== Proteome of germinal vesicle oocytes from Tle6 heterozygous mice [1-356 of 3568] ==

Fully grown germinal vesicle oocytes were collected from mice carrying one disrupted copy of Tle6 and analysed whole. TLE6 belongs to the subcortical maternal complex, a set of oocyte proteins that build the cytoplasmic lattices, which are filament bundles filling the egg cytoplasm. These heterozygous oocytes serve as the control for Tle6 knockout oocytes.

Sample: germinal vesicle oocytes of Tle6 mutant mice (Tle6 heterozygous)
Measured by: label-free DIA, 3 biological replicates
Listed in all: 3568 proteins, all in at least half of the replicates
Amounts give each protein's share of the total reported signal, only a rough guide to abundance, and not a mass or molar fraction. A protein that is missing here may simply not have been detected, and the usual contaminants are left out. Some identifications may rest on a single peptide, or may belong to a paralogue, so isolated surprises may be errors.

1. Padi6 (Inactive protein-arginine deiminase type-6) [84000 ppm]
2. Zp2 (Zona pellucida sperm-binding protein 2) [78000 ppm]
3. Ldhb (L-lactate dehydrogenase B chain) [61000 ppm]
4. Zp3 (Zona pellucida sperm-binding protein 3) [32000 ppm]
5. Actb (Actin, cytoplasmic 1) [25000 ppm]
6. Uchl1 (Ubiquitin carboxyl-terminal hydrolase isozyme L1) [20000 ppm]
7. Ooep (Oocyte-expressed protein homolog) [15000 ppm]
8. Tuba1a (Tubulin alpha-1A chain) [15000 ppm]
9. Actbl2 (Beta-actin-like protein 2) [11000 ppm]
10. Nlrp14 (NACHT, LRR and PYD domains-containing protein 14) [11000 ppm]
11. Hsp90ab1 (Heat shock protein HSP 90-beta) [10000 ppm]
12. Prdx1 (Peroxiredoxin-1) [10000 ppm]
13. Skp1 (S-phase kinase-associated protein 1) [9900 ppm]
14. Ubb/Ubc/Rps27a/… (Polyubiquitin-B) [9700 ppm]
15. Pla2g4c (Cytosolic phospholipase A2 gamma) [9600 ppm]
16. Eef1a1 (Elongation factor 1-alpha 1) [9600 ppm]
17. Hspa8 (Heat shock cognate 71 kDa protein) [9300 ppm]
18. Hsp90aa1 (Heat shock protein HSP 90-alpha) [8800 ppm]
19. Hspa2 (Heat shock-related 70 kDa protein 2) [8700 ppm]
20. Pecr (Peroxisomal trans-2-enoyl-CoA reductase) [7200 ppm]
21. Zp1 (Zona pellucida sperm-binding protein 1) [6000 ppm]
22. Sod1 (Superoxide dismutase [Cu-Zn]) [5500 ppm]
23. Pkm (Pyruvate kinase PKM) [5400 ppm]
24. Uhrf1 (E3 ubiquitin-protein ligase UHRF1) [5300 ppm]
25. Tubb4b (Tubulin beta-4B chain) [5200 ppm]
26. Rdx (Radixin) [5200 ppm]
27. Hspa5 (Endoplasmic reticulum chaperone BiP) [5100 ppm]
28. Akr1b1 (Aldo-keto reductase family 1 member B1) [4700 ppm]
29. Tubb2a (Tubulin beta-2A chain) [4600 ppm]
30. Khdc3 (KH domain-containing protein 3) [4500 ppm]
31. Oas1d (Inactive 2'-5'-oligoadenylate synthase 1D) [4500 ppm]
32. Dnmt1 (DNA (cytosine-5)-methyltransferase 1) [4500 ppm]
33. Upf2 (Regulator of nonsense transcripts 2) [4300 ppm]
34. G6pdx (Glucose-6-phosphate 1-dehydrogenase X) [4300 ppm]
35. Gapdh (Glyceraldehyde-3-phosphate dehydrogenase) [4100 ppm]
36. Prdx2 (Peroxiredoxin-2) [4000 ppm]
37. Gyg1 (Glycogenin-1) [4000 ppm]
38. Ywhaz (14-3-3 protein zeta/delta) [4000 ppm]
39. Calr (Calreticulin) [4000 ppm]
40. Ybx2 (Y-box-binding protein 2) [3700 ppm]
41. Pdia3 (Protein disulfide-isomerase A3) [3600 ppm]
42. Nlrp5 (NACHT, LRR and PYD domains-containing protein 5) [3500 ppm]
43. Ube2d3 (Ubiquitin-conjugating enzyme E2 D3) [3500 ppm]
44. Zbed3 (Zinc finger BED domain-containing protein 3) [3400 ppm]
45. Chchd2 (Coiled-coil-helix-coiled-coil-helix domain-containing protein 2) [3400 ppm]
46. Hsph1 (Heat shock protein 105 kDa) [3300 ppm]
47. Hsp90b1 (Endoplasmin) [3300 ppm]
48. Actg1 (Actin, cytoplasmic 2) [3300 ppm]
49. Pebp1 (Phosphatidylethanolamine-binding protein 1) [3200 ppm]
50. Npm2 (Nucleoplasmin-2) [3200 ppm]
51. Aldh2 (Aldehyde dehydrogenase, mitochondrial) [3200 ppm]
52. Ybx3 (Y-box-binding protein 3) [3000 ppm]
53. Tle6 (Transducin-like enhancer protein 6) [2900 ppm]
54. Actc1 (Actin, alpha cardiac muscle 1) [2800 ppm]
55. Cryl1 (Lambda-crystallin homolog) [2800 ppm]
56. Ckb (Creatine kinase B-type) [2600 ppm]
57. Nlrp4f (NACHT, LRR and PYD domains-containing protein 4F) [2500 ppm]
58. Aldh9a1 (4-trimethylaminobutyraldehyde dehydrogenase) [2400 ppm]
59. Adss2 (Adenylosuccinate synthetase isozyme 2) [2300 ppm]
60. Spin1 (Spindlin-1) [2200 ppm]
61. Tubb2b (Tubulin beta-2B chain) [2200 ppm]
62. Cfl1 (Cofilin-1) [2200 ppm]
63. Atp5f1a (ATP synthase F(1) complex subunit alpha, mitochondrial) [2100 ppm]
64. Ywhag (14-3-3 protein gamma) [2100 ppm]
65. Ran (GTP-binding nuclear protein Ran) [1900 ppm]
66. Ywhab (14-3-3 protein beta/alpha) [1900 ppm]
67. Dppa5a (Developmental pluripotency-associated protein 5A) [1800 ppm]
68. Igf2bp2 (Insulin-like growth factor 2 mRNA-binding protein 2) [1800 ppm]
69. Slc25a5 (ADP/ATP translocase 2) [1800 ppm]
70. Gdpd1 (Lysophospholipase D GDPD1) [1800 ppm]
71. Tanc2 (Protein TANC2) [1800 ppm]
72. Hspd1 (60 kDa heat shock protein, mitochondrial) [1800 ppm]
73. Paox (Peroxisomal N(1)-acetyl-spermine/spermidine oxidase) [1600 ppm]
74. Astl (Astacin-like metalloendopeptidase) [1600 ppm]
75. Stip1 (Stress-induced-phosphoprotein 1) [1600 ppm]
76. Ddb1 (DNA damage-binding protein 1) [1500 ppm]
77. Aldh7a1 (Alpha-aminoadipic semialdehyde dehydrogenase) [1500 ppm]
78. Rab11a (Ras-related protein Rab-11A) [1500 ppm]
79. Gstm5 (Glutathione S-transferase Mu 5) [1500 ppm]
80. Nlrp9b (NACHT, LRR and PYD domains-containing protein 9B) [1400 ppm]
81. Hspe1 (10 kDa heat shock protein, mitochondrial) [1400 ppm]
82. Ppia (Peptidyl-prolyl cis-trans isomerase A) [1400 ppm]
83. Bpgm (Bisphosphoglycerate mutase) [1400 ppm]
84. Nudt5 (ADP-sugar pyrophosphatase) [1400 ppm]
85. Anxa7 (Annexin A7) [1300 ppm]
86. Pdia6 (Protein disulfide-isomerase A6) [1300 ppm]
87. H4c1 (Histone H4) [1300 ppm]
88. P4hb (Protein disulfide-isomerase) [1300 ppm]
89. Eif4a1 (Eukaryotic initiation factor 4A-I) [1300 ppm]
90. Hspa4 (Heat shock 70 kDa protein 4) [1300 ppm]
91. Akr1a1 (Aldo-keto reductase family 1 member A1) [1300 ppm]
92. Atp5f1b (ATP synthase F(1) complex catalytic subunit beta, mitochondrial) [1300 ppm]
93. Tmem14c (Transmembrane protein 14C) [1300 ppm]
94. Eef2 (Elongation factor 2) [1300 ppm]
95. Eno1 (Alpha-enolase) [1200 ppm]
96. Cltc (Clathrin heavy chain 1) [1200 ppm]
97. Nsf (Vesicle-fusing ATPase) [1200 ppm]
98. Rab1a (Ras-related protein Rab-1A) [1200 ppm]
99. Vcp (Transitional endoplasmic reticulum ATPase) [1200 ppm]
100. Canx (Calnexin) [1200 ppm]
101. Ak4 (Adenylate kinase 4, mitochondrial) [1200 ppm]
102. Tubb5 (Tubulin beta-5 chain) [1200 ppm]
103. Tuba4a (Tubulin alpha-4A chain) [1200 ppm]
104. Hspa9 (Stress-70 protein, mitochondrial) [1100 ppm]
105. Cox4i1 (Cytochrome c oxidase subunit 4 isoform 1, mitochondrial) [1100 ppm]
106. Lcp1 (Plastin-2) [1100 ppm]
107. Mtmr14 (Phosphatidylinositol-3,5-bisphosphate 3-phosphatase MTMR14) [1100 ppm]
108. Gstm2 (Glutathione S-transferase Mu 2) [1100 ppm]
109. Gda (Guanine deaminase) [1100 ppm]
110. Rnf114 (E3 ubiquitin-protein ligase RNF114) [1100 ppm]
111. Ywhaq (14-3-3 protein theta) [1100 ppm]
112. Cul1 (Cullin-1) [1100 ppm]
113. Ggct (Gamma-glutamylcyclotransferase) [1100 ppm]
114. Oas1c (Inactive 2'-5' oligoadenylate synthetase 1C) [1100 ppm]
115. Calm1/Calm2/Calm3 (Calmodulin-1) [1100 ppm]
116. Ube2k (Ubiquitin-conjugating enzyme E2 K) [1100 ppm]
117. Plaa (Phospholipase A-2-activating protein) [1100 ppm]
118. Rufy1 (RUN and FYVE domain-containing protein 1) [1100 ppm]
119. Uba1 (Ubiquitin-like modifier-activating enzyme 1) [1100 ppm]
120. Sugp1 (SURP and G-patch domain-containing protein 1) [1000 ppm]
121. Aass (Alpha-aminoadipic semialdehyde synthase, mitochondrial) [1000 ppm]
122. Vapa (Vesicle-associated membrane protein-associated protein A) [1000 ppm]
123. Pfn1 (Profilin-1) [1000 ppm]
124. St13 (Hsc70-interacting protein) [1000 ppm]
125. Hspa1b/Hspa1a (Heat shock 70 kDa protein 1B) [1000 ppm]
126. Carhsp1 (Calcium-regulated heat stable protein 1) [1000 ppm]
127. Cand1 (Cullin-associated NEDD8-dissociated protein 1) [980 ppm]
128. Gdi2 (Rab GDP dissociation inhibitor beta) [970 ppm]
129. Slc25a3 (Solute carrier family 25 member 3) [960 ppm]
130. Ywhae (14-3-3 protein epsilon) [960 ppm]
131. Wdr1 (WD repeat-containing protein 1) [960 ppm]
132. Nudc (Nuclear migration protein nudC) [960 ppm]
133. Galm (Galactose mutarotase) [960 ppm]
134. Anxa6 (Annexin A6) [950 ppm]
135. Prdx5 (Peroxiredoxin-5, mitochondrial) [940 ppm]
136. Ddx19a (ATP-dependent RNA helicase DDX19A) [940 ppm]
137. Aldoa (Fructose-bisphosphate aldolase A) [920 ppm]
138. H2ax (Histone H2AX) [920 ppm]
139. Mvp (Major vault protein) [910 ppm]
140. Fbxw15 (F-box/WD repeat-containing protein 15) [910 ppm]
141. Coq6 (Ubiquinone biosynthesis monooxygenase COQ6, mitochondrial) [910 ppm]
142. Fam151a (Protein FAM151A) [910 ppm]
143. Psmf1 (Proteasome inhibitor PI31 subunit) [900 ppm]
144. Gmds (GDP-mannose 4,6 dehydratase) [900 ppm]
145. Tacc3 (Transforming acidic coiled-coil-containing protein 3) [890 ppm]
146. Pdcd6ip (Programmed cell death 6-interacting protein) [890 ppm]
147. Tkt (Transketolase) [890 ppm]
148. Nipsnap2 (Protein NipSnap homolog 2) [880 ppm]
149. Kpnb1 (Importin subunit beta-1) [860 ppm]
150. Ldhc (L-lactate dehydrogenase C chain) [850 ppm]
151. Mdh1 (Malate dehydrogenase, cytoplasmic) [850 ppm]
152. Mdh2 (Malate dehydrogenase, mitochondrial) [850 ppm]
153. Eftud2 (116 kDa U5 small nuclear ribonucleoprotein component) [840 ppm]
154. Otub1 (Ubiquitin thioesterase OTUB1) [830 ppm]
155. Clta (Clathrin light chain A) [830 ppm]
156. Ddx6 (Probable ATP-dependent RNA helicase DDX6) [820 ppm]
157. Rpl22 (Large ribosomal subunit protein eL22) [820 ppm]
158. Nap1l4 (Nucleosome assembly protein 1-like 4) [810 ppm]
159. Tcp1 (T-complex protein 1 subunit alpha) [780 ppm]
160. Isyna1 (Inositol-3-phosphate synthase 1) [760 ppm]
161. Cox6c (Cytochrome c oxidase subunit 6C) [760 ppm]
162. Arf3/Arf1 (ADP-ribosylation factor 3) [760 ppm]
163. Lsm14b (Protein LSM14 homolog B) [750 ppm]
164. Eef1g (Elongation factor 1-gamma) [750 ppm]
165. Pdcd5 (Programmed cell death protein 5) [740 ppm]
166. Hsd17b4 (Peroxisomal multifunctional enzyme type 2) [730 ppm]
167. Gsta4 (Glutathione S-transferase A4) [730 ppm]
168. Cfl2 (Cofilin-2) [720 ppm]
169. Ptma (Prothymosin alpha) [720 ppm]
170. Acox3 (Peroxisomal acyl-coenzyme A oxidase 3) [710 ppm]
171. Mgst3 (Glutathione S-transferase 3, mitochondrial) [700 ppm]
172. Pgs1 (CDP-diacylglycerol--glycerol-3-phosphate 3-phosphatidyltransferase, mitochondrial) [690 ppm]
173. Jpt2 (Jupiter microtubule associated homolog 2) [690 ppm]
174. Cct6a (T-complex protein 1 subunit zeta) [690 ppm]
175. Pdia4 (Protein disulfide-isomerase A4) [680 ppm]
176. Daglb (Diacylglycerol lipase-beta) [670 ppm]
177. Rps28 (Small ribosomal subunit protein eS28) [670 ppm]
178. Pcbp2 (Poly(rC)-binding protein 2) [670 ppm]
179. Tubb4a (Tubulin beta-4A chain) [670 ppm]
180. Rbpms2 (RNA-binding protein with multiple splicing 2) [670 ppm]
181. Rps3 (Small ribosomal subunit protein uS3) [670 ppm]
182. Dlst (Dihydrolipoyllysine-residue succinyltransferase component of 2-oxoglutarate dehydrogenase complex, mitochondrial) [670 ppm]
183. Rpl27a (Large ribosomal subunit protein uL15) [660 ppm]
184. Tpd52 (Tumor protein D52) [650 ppm]
185. Cct3 (T-complex protein 1 subunit gamma) [650 ppm]
186. Cs (Citrate synthase, mitochondrial) [650 ppm]
187. H2bc7/H2bc14/H2bc3/… (Histone H2B type 1-F/J/L) [640 ppm]
188. Cct2 (T-complex protein 1 subunit beta) [640 ppm]
189. Rab8a (Ras-related protein Rab-8A) [640 ppm]
190. Apeh (Acylamino-acid-releasing enzyme) [640 ppm]
191. Sugt1 (Protein SGT1 homolog) [640 ppm]
192. Rab7a (Ras-related protein Rab-7a) [630 ppm]
193. Rps18 (Small ribosomal subunit protein uS13) [620 ppm]
194. Rab14 (Ras-related protein Rab-14) [620 ppm]
195. Cct8 (T-complex protein 1 subunit theta) [620 ppm]
196. Gps1 (COP9 signalosome complex subunit 1) [620 ppm]
197. Cct5 (T-complex protein 1 subunit epsilon) [620 ppm]
198. Gnb2 (Guanine nucleotide-binding protein G(I)/G(S)/G(T) subunit beta-2) [620 ppm]
199. Arhgdia (Rho GDP-dissociation inhibitor 1) [610 ppm]
200. Rps9 (Small ribosomal subunit protein uS4) [600 ppm]
201. Ada (Adenosine deaminase) [600 ppm]
202. Thop1 (Thimet oligopeptidase) [600 ppm]
203. Rad23b (UV excision repair protein RAD23 homolog B) [590 ppm]
204. Mtco2 (Cytochrome c oxidase subunit 2) [590 ppm]
205. Rgn (Regucalcin) [590 ppm]
206. Rpsa (Small ribosomal subunit protein uS2) [590 ppm]
207. Myl12b (Myosin regulatory light chain 12B) [590 ppm]
208. Rab2a (Ras-related protein Rab-2A) [590 ppm]
209. Zar1 (Zygote arrest protein 1) [580 ppm]
210. Slc25a31 (ADP/ATP translocase 4) [580 ppm]
211. Phb1 (Prohibitin 1) [580 ppm]
212. Vat1 (Synaptic vesicle membrane protein VAT-1 homolog) [580 ppm]
213. Dld (Dihydrolipoyl dehydrogenase, mitochondrial) [580 ppm]
214. Cops4 (COP9 signalosome complex subunit 4) [570 ppm]
215. Cct4 (T-complex protein 1 subunit delta) [570 ppm]
216. Tubb6 (Tubulin beta-6 chain) [570 ppm]
217. Gstp1 (Glutathione S-transferase P 1) [570 ppm]
218. Mfge8 (Lactadherin) [570 ppm]
219. Fxr1 (RNA-binding protein FXR1) [570 ppm]
220. Fau (Ubiquitin-like FUBI-ribosomal protein eS30 fusion protein) [570 ppm]
221. Rpl18 (Large ribosomal subunit protein eL18) [560 ppm]
222. Tuba3a (Tubulin alpha-3 chain) [560 ppm]
223. Idh3a (Isocitrate dehydrogenase [NAD] subunit alpha, mitochondrial) [550 ppm]
224. Ube2v1 (Ubiquitin-conjugating enzyme E2 variant 1) [550 ppm]
225. Gpi (Glucose-6-phosphate isomerase) [550 ppm]
226. Rps25 (Small ribosomal subunit protein eS25) [550 ppm]
227. Alb (Albumin) [550 ppm]
228. Dnaja2 (DnaJ homolog subfamily A member 2) [540 ppm]
229. Rpl14 (Large ribosomal subunit protein eL14) [540 ppm]
230. Immt (MICOS complex subunit Mic60) [540 ppm]
231. Eef1d (Elongation factor 1-delta) [540 ppm]
232. Cops7a (COP9 signalosome complex subunit 7a) [530 ppm]
233. Gsta1 (Glutathione S-transferase A1) [530 ppm]
234. Fkbp1a (Peptidyl-prolyl cis-trans isomerase FKBP1A) [530 ppm]
235. Tuba1c (Tubulin alpha-1C chain) [530 ppm]
236. Txnrd1 (Thioredoxin reductase 1, cytoplasmic) [530 ppm]
237. Qars1 (Glutamine--tRNA ligase) [530 ppm]
238. Eif4enif1 (Eukaryotic translation initiation factor 4E transporter) [520 ppm]
239. Acat1 (Acetyl-CoA acetyltransferase, mitochondrial) [520 ppm]
240. Plac8 (Placenta-specific gene 8 protein) [520 ppm]
241. Ahsa1 (Activator of 90 kDa heat shock protein ATPase homolog 1) [510 ppm]
242. Usp5 (Ubiquitin carboxyl-terminal hydrolase 5) [510 ppm]
243. Rplp2 (Large ribosomal subunit protein P2) [500 ppm]
244. Clu (Clusterin) [500 ppm]
245. Actn1 (Alpha-actinin-1) [490 ppm]
246. Miox (Inositol oxygenase) [490 ppm]
247. Hnrnpa2b1 (Heterogeneous nuclear ribonucleoproteins A2/B1) [490 ppm]
248. Dppa3 (Developmental pluripotency-associated protein 3) [490 ppm]
249. Acp1 (Low molecular weight phosphotyrosine protein phosphatase) [490 ppm]
250. Nexn (Nexilin) [490 ppm]
251. Ndufa4 (Cytochrome c oxidase subunit NDUFA4) [490 ppm]
252. Abcb6 (ATP-binding cassette sub-family B member 6) [490 ppm]
253. Eif5a (Eukaryotic translation initiation factor 5A-1) [490 ppm]
254. Ppib (Peptidyl-prolyl cis-trans isomerase B) [490 ppm]
255. Rpl6 (Large ribosomal subunit protein eL6) [490 ppm]
256. Hyou1 (Hypoxia up-regulated protein 1) [480 ppm]
257. Cct7 (T-complex protein 1 subunit eta) [480 ppm]
258. Ahcy (Adenosylhomocysteinase) [480 ppm]
259. Ogdh (2-oxoglutarate dehydrogenase complex component E1) [480 ppm]
260. Psmd9 (26S proteasome non-ATPase regulatory subunit 9) [480 ppm]
261. Psmd5 (26S proteasome non-ATPase regulatory subunit 5) [480 ppm]
262. Cpeb1 (Cytoplasmic polyadenylation element-binding protein 1) [480 ppm]
263. Fahd2a (Oxaloacetate tautomerase Fahd2a, mitochondrial) [470 ppm]
264. Pls3 (Plastin-3) [460 ppm]
265. Marchf5 (E3 ubiquitin-protein ligase MARCHF5) [460 ppm]
266. Rpn1 (Dolichyl-diphosphooligosaccharide--protein glycosyltransferase subunit 1) [460 ppm]
267. Rpn2 (Dolichyl-diphosphooligosaccharide--protein glycosyltransferase subunit 2) [460 ppm]
268. Aifm1 (Apoptosis-inducing factor 1, mitochondrial) [460 ppm]
269. Kpna2 (Importin subunit alpha-1) [460 ppm]
270. Cul4b (Cullin-4B) [450 ppm]
271. Rpl4 (Large ribosomal subunit protein uL4) [450 ppm]
272. Ecpas (Proteasome adapter and scaffold protein ECM29) [450 ppm]
273. Cdk1 (Cyclin-dependent kinase 1) [450 ppm]
274. Cdo1 (Cysteine dioxygenase type 1) [450 ppm]
275. Rbx1 (E3 ubiquitin-protein ligase RBX1) [450 ppm]
276. Copa (Coatomer subunit alpha) [450 ppm]
277. Rpl8 (Large ribosomal subunit protein uL2) [440 ppm]
278. Rps4x (Small ribosomal subunit protein eS4) [440 ppm]
279. Arcn1 (Coatomer subunit delta) [440 ppm]
280. Taf6l (TAF6-like RNA polymerase II p300/CBP-associated factor-associated factor 65 kDa subunit 6L) [440 ppm]
281. Cyb5r3 (NADH-cytochrome b5 reductase 3) [430 ppm]
282. Arg2 (Arginase-2, mitochondrial) [430 ppm]
283. Vdac2 (Non-selective voltage-gated ion channel VDAC2) [430 ppm]
284. Sec61b (Protein transport protein Sec61 subunit beta) [430 ppm]
285. G3bp2 (Ras GTPase-activating protein-binding protein 2) [430 ppm]
286. Ddx3x (ATP-dependent RNA helicase DDX3X) [420 ppm]
287. Eef1b (Elongation factor 1-beta) [420 ppm]
288. Ganab (Neutral alpha-glucosidase AB) [420 ppm]
289. Fh (Fumarate hydratase, mitochondrial) [420 ppm]
290. Ddost (Dolichyl-diphosphooligosaccharide--protein glycosyltransferase 48 kDa subunit) [420 ppm]
291. Rps6 (Small ribosomal subunit protein eS6) [420 ppm]
292. Rpl7 (Large ribosomal subunit protein uL30) [420 ppm]
293. Myh10 (Myosin-10) [420 ppm]
294. Atp1a1 (Sodium/potassium-transporting ATPase subunit alpha-1) [410 ppm]
295. Gdf9 (Growth/differentiation factor 9) [410 ppm]
296. Nf2 (Merlin) [410 ppm]
297. Coro1c (Coronin-1C) [410 ppm]
298. Nasp (Nuclear autoantigenic sperm protein) [400 ppm]
299. Nsfl1c (NSFL1 cofactor p47) [400 ppm]
300. Ube2n (Ubiquitin-conjugating enzyme E2 N) [400 ppm]
301. Flnb (Filamin-B) [400 ppm]
302. Pgk1 (Phosphoglycerate kinase 1) [400 ppm]
303. Grhpr (Glyoxylate reductase/hydroxypyruvate reductase) [400 ppm]
304. Gnl1 (Guanine nucleotide-binding protein-like 1) [400 ppm]
305. Dlat (Dihydrolipoyllysine-residue acetyltransferase component of pyruvate dehydrogenase complex, mitochondrial) [400 ppm]
306. Rhpn2 (Rhophilin-2) [390 ppm]
307. Dynll2 (Dynein light chain 2, cytoplasmic) [390 ppm]
308. Vps26a (Vacuolar protein sorting-associated protein 26A) [390 ppm]
309. Hsd17b10 (3-hydroxyacyl-CoA dehydrogenase type-2) [390 ppm]
310. Ranbp1 (Ran-specific GTPase-activating protein) [390 ppm]
311. Fkbp2 (Peptidyl-prolyl cis-trans isomerase FKBP2) [390 ppm]
312. Myh11 (Myosin-11) [380 ppm]
313. Ube2m (NEDD8-conjugating enzyme Ubc12) [380 ppm]
314. Myh9 (Myosin-9) [380 ppm]
315. Park7 (Parkinson disease protein 7 homolog) [380 ppm]
316. Hint1 (Adenosine 5'-monophosphoramidase HINT1) [380 ppm]
317. Tmsb10 (Thymosin beta-10) [380 ppm]
318. Phb2 (Prohibitin-2) [380 ppm]
319. Vps35 (Vacuolar protein sorting-associated protein 35) [380 ppm]
320. Ap1b1 (AP-1 complex subunit beta-1) [380 ppm]
321. Rps16 (Small ribosomal subunit protein uS9) [380 ppm]
322. Atp5mf (ATP synthase F(0) complex subunit f, mitochondrial) [370 ppm]
323. Pcbp1 (Poly(rC)-binding protein 1) [370 ppm]
324. Ak2 (Adenylate kinase 2, mitochondrial) [370 ppm]
325. Copb2 (Coatomer subunit beta') [370 ppm]
326. Gatd3 (Glutamine amidotransferase-like class 1 domain-containing protein 3, mitochondrial) [370 ppm]
327. Nlrp4c (NACHT, LRR and PYD domains-containing protein 4C) [370 ppm]
328. Hectd3 (E3 ubiquitin-protein ligase HECTD3) [370 ppm]
329. Myo1b (Unconventional myosin-Ib) [370 ppm]
330. Get3 (ATPase GET3) [370 ppm]
331. Rps3a (Small ribosomal subunit protein eS1) [370 ppm]
332. Lamp1 (Lysosome-associated membrane glycoprotein 1) [370 ppm]
333. Rpl13 (Large ribosomal subunit protein eL13) [360 ppm]
334. Eea1 (Early endosome antigen 1) [360 ppm]
335. Rps7 (Small ribosomal subunit protein eS7) [360 ppm]
336. Lonp1 (Lon protease homolog, mitochondrial) [360 ppm]
337. Cops5 (COP9 signalosome complex subunit 5) [360 ppm]
338. Atp6v1b2 (V-type proton ATPase subunit B, brain isoform) [360 ppm]
339. Rab11b (Ras-related protein Rab-11B) [360 ppm]
340. Rpl23a (Large ribosomal subunit protein uL23) [360 ppm]
341. Arl8b (ADP-ribosylation factor-like protein 8B) [360 ppm]
342. Dync1h1 (Cytoplasmic dynein 1 heavy chain 1) [350 ppm]
343. Atp2a2 (Sarcoplasmic/endoplasmic reticulum calcium ATPase 2) [350 ppm]
344. Pafah1b3 (Platelet-activating factor acetylhydrolase IB subunit alpha1) [350 ppm]
345. Uqcrc2 (Cytochrome b-c1 complex subunit 2, mitochondrial) [350 ppm]
346. Map4 (Microtubule-associated protein 4) [350 ppm]
347. Ncl (Nucleolin) [350 ppm]
348. Dynll1 (Dynein light chain 1, cytoplasmic) [350 ppm]
349. Creld2 (Protein disulfide isomerase Creld2) [350 ppm]
350. Dnm1l (Dynamin-1-like protein) [350 ppm]
351. Rpl12 (Large ribosomal subunit protein uL11) [340 ppm]
352. Atg16l1 (Autophagy-related protein 16-1) [340 ppm]
353. Fkbp4 (Peptidyl-prolyl cis-trans isomerase FKBP4) [340 ppm]
354. Puf60 (Poly(U)-binding-splicing factor PUF60) [340 ppm]
355. Pdha1 (Pyruvate dehydrogenase E1 component subunit alpha, somatic form, mitochondrial) [340 ppm]
356. Rps8 (Small ribosomal subunit protein eS8) [340 ppm]

The zona pellucida glycoproteins Zp2, Zp3 and Zp1 rank high, as expected for oocytes with their surrounding coat. Subcortical maternal complex members Padi6, Ooep, Nlrp5, Khdc3 and Nlrp14 are among the most abundant proteins, together with maternal factors such as Uhrf1, Dnmt1, Npm2 and Ybx2.